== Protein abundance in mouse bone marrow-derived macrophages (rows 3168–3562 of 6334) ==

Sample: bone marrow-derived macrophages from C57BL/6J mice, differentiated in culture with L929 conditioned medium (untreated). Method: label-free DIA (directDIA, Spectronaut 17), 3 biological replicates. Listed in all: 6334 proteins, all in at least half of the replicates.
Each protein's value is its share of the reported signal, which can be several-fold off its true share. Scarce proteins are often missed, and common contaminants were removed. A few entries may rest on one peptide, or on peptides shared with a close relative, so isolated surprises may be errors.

Exoc7: 36 ppm; Zc3h11a: 36 ppm; Man2c1: 36 ppm; Atg4b: 36 ppm; Mrpl45: 36 ppm; Paf1: 36 ppm; Ccnd1: 36 ppm; Nudt9: 36 ppm; Armcx3: 36 ppm; Zw10: 36 ppm.
Mia3: 36 ppm; Mcfd2: 36 ppm; Eif2b2: 36 ppm; Tfip11: 36 ppm; Lsm14a: 36 ppm; Dtymk: 36 ppm; Trim47: 35 ppm; Amfr: 35 ppm; Nop16: 35 ppm; Otud4: 35 ppm.
Hspa14: 35 ppm; Parp4: 35 ppm; Stk25: 35 ppm; Emp3: 35 ppm, seen in 2 of 3; Camk2g: 35 ppm; Cryzl1: 35 ppm; Ctnna1: 35 ppm; Ado: 35 ppm; Prune1: 35 ppm; Kdm3b: 35 ppm.
Prkcb: 35 ppm; Nufip2: 35 ppm; Tmem30a: 35 ppm; Dohh: 35 ppm; Nr3c1: 35 ppm; Stambp: 35 ppm; Tamm41: 35 ppm; Rcsd1: 35 ppm; Ncoa3: 35 ppm; Morf4l2: 35 ppm.
Btbd9: 35 ppm; Ccdc43: 35 ppm; Frmd8: 35 ppm; Nup35: 35 ppm; Irf2bpl: 35 ppm; Mtmr10: 35 ppm; Lair1: 35 ppm; Ccz1: 35 ppm; Cdc42se2: 35 ppm, seen in 2 of 3; Slc1a5: 35 ppm.
Def6: 35 ppm; Ddx41: 35 ppm; Brix1: 35 ppm; Acot8: 35 ppm; Grwd1: 35 ppm; Ehbp1l1: 35 ppm; Itprid2: 35 ppm; Acaca: 35 ppm; Rrp9: 35 ppm; Ptpmt1: 35 ppm.
Nudcd1: 35 ppm; Smarcc1: 35 ppm; Cdkn1a: 35 ppm; Nit1: 35 ppm; Ikbkb: 35 ppm; Ubr2: 35 ppm; Ppm1f: 35 ppm; Prrc2a: 35 ppm; Akap10: 34 ppm; Smcr8: 34 ppm.
Fech: 34 ppm; Ptcd3: 34 ppm; Fnta: 34 ppm; Apip: 34 ppm; Grhpr: 34 ppm; Mecr: 34 ppm; Slc9a9: 34 ppm; Ndufs6: 34 ppm; Nelfa: 34 ppm; Chlsn: 34 ppm.
Pdlim4: 34 ppm; Cbll1: 34 ppm; Rbbp9: 34 ppm; Eloa: 34 ppm; Dip2a: 34 ppm; Ndc80: 34 ppm; Map3k20: 34 ppm; Coa3: 34 ppm; Cux1: 34 ppm; Nup43: 34 ppm.
Rab34: 34 ppm; Arhgap27: 34 ppm; Dnajb12: 34 ppm; Dnajc1: 34 ppm; Washc3: 34 ppm; Serpinf1: 34 ppm; Pmvk: 34 ppm; Alox5: 34 ppm; Ago2: 34 ppm; Rabac1: 34 ppm.
Arhgap10: 34 ppm; Cdk9: 34 ppm; Nuf2: 34 ppm; Acbd5: 34 ppm; Plcb3: 34 ppm; Alg11: 34 ppm; Dcaf7: 34 ppm; Micu1: 34 ppm; Dnajb4: 34 ppm; Ikbkg: 34 ppm.
Litaf: 34 ppm; Arhgap12: 33 ppm; Wdr18: 33 ppm; Qpctl: 33 ppm; Slc38a7: 33 ppm; Bloc1s5: 33 ppm; Git1: 33 ppm; Ppig: 33 ppm; Slc2a1: 33 ppm; Dhx36: 33 ppm.
Casp6: 33 ppm; Gbp3: 33 ppm; Saal1: 33 ppm; Cwf19l1: 33 ppm; Il16: 33 ppm; Mvb12a: 33 ppm; Cdc23: 33 ppm; Rrp1: 33 ppm; Slc44a1: 33 ppm; Sec16a: 33 ppm.
Rbm17: 33 ppm; Uck1: 33 ppm; Pgap1: 33 ppm; Ranbp9: 33 ppm; Ccdc134: 33 ppm; Camkk2: 33 ppm; Ktn1: 33 ppm; Dnttip2: 33 ppm; Rbbp6: 33 ppm; Pacs2: 33 ppm.
Agfg2: 33 ppm; Cln8: 33 ppm; Mbd3: 33 ppm; Pde4dip: 33 ppm; Ttl: 33 ppm; Limd2: 33 ppm; Celf1: 33 ppm; Plk1: 33 ppm; Edc3: 33 ppm; Nedd4: 33 ppm.
Mrpl4: 33 ppm; Ciao2b: 33 ppm; Tsr1: 33 ppm; Pus10: 33 ppm; H2-T23: 33 ppm; Zfpl1: 33 ppm; Unc45a: 33 ppm; Plekhf1: 33 ppm; MLV-related proviral Env polyprotein (P10404): 33 ppm; Syne1: 33 ppm.
Carm1: 33 ppm; Sigmar1: 33 ppm; Rabep2: 33 ppm; Slc17a5: 33 ppm; Cog6: 33 ppm; Cog1: 33 ppm; Cd63: 33 ppm; Nudcd3: 33 ppm; Morf4l1: 33 ppm; Ubash3b: 33 ppm.
Rmdn1: 33 ppm; Phf11: 33 ppm; Mpc2: 33 ppm; Setd3: 33 ppm; Ddx27: 33 ppm; Tor1b: 33 ppm; Hbs1l: 33 ppm; Prune2: 33 ppm; Diaph3: 33 ppm; Mrpl11: 33 ppm.
Pde6d: 33 ppm; Dbt: 33 ppm; Txndc9: 33 ppm; Rhot1: 33 ppm; Hsdl1: 33 ppm; Nxf1: 33 ppm; Ddx20: 33 ppm; Tab1: 33 ppm; Ppip5k2: 33 ppm; Unc119b: 33 ppm.
Ube2h: 33 ppm; Pigu: 33 ppm; Mrpl21: 33 ppm; Ppa2: 33 ppm; Fam133b: 32 ppm; Rab33b: 32 ppm; Agpat5: 32 ppm; Eci2: 32 ppm; Arfgap1: 32 ppm; Selenoi: 32 ppm.
Hps5: 32 ppm; Rfc1: 32 ppm; Adpgk: 32 ppm; Hsd17b8: 32 ppm; Spc25: 32 ppm; Rab12: 32 ppm; Atxn3: 32 ppm; Mre11: 32 ppm; Pip4p2: 32 ppm; Hsd17b7: 32 ppm.
Pik3r5: 32 ppm; Cstf3: 32 ppm; Shcbp1: 32 ppm; Ndufs4: 32 ppm; Mrpl23: 32 ppm; Fam91a1: 32 ppm; Chrac1: 32 ppm; Nelfb: 32 ppm; Appl2: 32 ppm; Nudt16l1: 32 ppm.
Iscu: 32 ppm; Rgs14: 32 ppm; Jagn1: 32 ppm; Cmtr1: 32 ppm; Znf326: 32 ppm; Ddah2: 32 ppm; Arrdc1: 32 ppm; Tnpo3: 32 ppm; Dcun1d1: 32 ppm; Exosc10: 32 ppm.
Cryz: 32 ppm; Raf1: 32 ppm; Splicing factor C9orf78 homolog (Q3TQI7): 32 ppm; Slirp: 32 ppm; Mfap1a/Mfap1b: 32 ppm; Osbpl3: 32 ppm; Bcap29: 32 ppm; Ano10: 32 ppm; Timm23: 32 ppm; Eny2: 32 ppm.
Pir: 32 ppm; Dtd2: 32 ppm; Cops7b: 32 ppm; Psmd10: 32 ppm; Hccs: 32 ppm; Rtf1: 32 ppm; Smyd5: 32 ppm; Hnmt: 32 ppm; Cpsf7: 32 ppm; Uap1: 32 ppm.
Mrtfb: 32 ppm; Kifbp: 32 ppm; Ankrd44: 32 ppm; Ccdc9: 32 ppm; Cdkn2aip: 32 ppm; Crebbp: 32 ppm; Nup210: 32 ppm; Cks1b: 32 ppm; Smpd4: 32 ppm; Gaa: 32 ppm.
Bloc1s1: 32 ppm; B4galnt1: 32 ppm; Cwc27: 32 ppm; Mrpl50: 31 ppm; Rabgap1: 31 ppm; Stam: 31 ppm; Atp1a4: 31 ppm; Uncharacterized protein KIAA1143 homolog (Q8K039): 31 ppm; Tmem38b: 31 ppm; Mrpl46: 31 ppm.
Retreg2: 31 ppm; Mia2: 31 ppm; Slc12a9: 31 ppm; Fcgr2: 31 ppm; Rbak: 31 ppm, seen in 2 of 3; Slc38a10: 31 ppm; Mgat1: 31 ppm; Bag5: 31 ppm; Vti1a: 31 ppm; Scaf4: 31 ppm.
Tmem126a: 31 ppm; Hmgn2: 31 ppm; Ahctf1: 31 ppm; Cetn2: 31 ppm; Aldh7a1: 31 ppm; Ndufb7: 31 ppm; Tmem87a: 31 ppm; Utp18: 31 ppm; Rmdn3: 31 ppm; Ncapd3: 31 ppm.
Gnpnat1: 31 ppm; Ntpcr: 31 ppm; Zfyve16: 31 ppm; Znf622: 31 ppm; Arf2: 31 ppm; Arglu1: 31 ppm; Aldh4a1: 31 ppm; Rabgef1: 31 ppm; Mtmr9: 31 ppm; Gpkow: 31 ppm.
Eed: 31 ppm; Ythdf1: 31 ppm; Wdr55: 31 ppm; Srd5a3: 31 ppm; Tmem165: 31 ppm; Nde1: 31 ppm; Rpp40: 31 ppm; Gbp2: 31 ppm; Exosc1: 31 ppm; Nadk: 31 ppm.
Hsdl2: 31 ppm; Hebp1: 31 ppm; Wdfy3: 31 ppm; Slc35a3: 31 ppm; Herc4: 31 ppm; Micall2: 31 ppm; Dst: 31 ppm; Gtpbp1: 31 ppm; Cers5: 31 ppm; Tmtc3: 31 ppm.
Dpep2: 31 ppm; Ptpro: 31 ppm; Tmem254: 30 ppm; Pdhx: 30 ppm; Gpr137b: 30 ppm; Rrs1: 30 ppm; Pik3c2a: 30 ppm; Exosc5: 30 ppm; Pdk3: 30 ppm; Rfk: 30 ppm.
Kif23: 30 ppm; Celsr3: 30 ppm, seen in 2 of 3; Eogt: 30 ppm; Tmem258: 30 ppm; Scamp1: 30 ppm; Haus8: 30 ppm; Chkb: 30 ppm; Ctbs: 30 ppm; Rel: 30 ppm; Fn1: 30 ppm.
Ppie: 30 ppm; Golga3: 30 ppm; Mgst1: 30 ppm; Dnase1l1: 30 ppm; Mrps14: 30 ppm; Atp2a1: 30 ppm; Otud6b: 30 ppm; Nucks1: 30 ppm; Trim12a: 30 ppm; Hmmr: 30 ppm.
Rnf214: 30 ppm; Ppp4r3b: 30 ppm; Uevld: 30 ppm; Coa7: 30 ppm; Septin6: 30 ppm; Acss1: 30 ppm; Ints3: 30 ppm; Ube4a: 30 ppm; Atad2: 30 ppm; Cog2: 30 ppm.
Commd1: 30 ppm; Slc4a7: 30 ppm; Cnpy4: 30 ppm; Hycc1: 30 ppm; Pdcd11: 30 ppm; Nelfcd: 30 ppm; Parp12: 30 ppm; Bccip: 30 ppm; Oxsm: 30 ppm; Rdh13: 30 ppm.
C1qa: 30 ppm; Tm6sf1: 30 ppm; Hddc2: 30 ppm; Max: 30 ppm; Atp8a1: 30 ppm; Rcor1: 30 ppm; Ncdn: 30 ppm; Gbe1: 30 ppm; Yars2: 30 ppm; Timm9: 30 ppm.
Alg2: 30 ppm; Bnip2: 30 ppm; Nup58: 30 ppm; Ubxn4: 30 ppm; Man1b1: 30 ppm; Cnot9: 29 ppm; Fto: 29 ppm; Psmf1: 29 ppm; Pex5: 29 ppm; Pip4p1: 29 ppm.
Bag1: 29 ppm; Lrrc20: 29 ppm; Me1: 29 ppm; Armc1: 29 ppm; Rrp12: 29 ppm.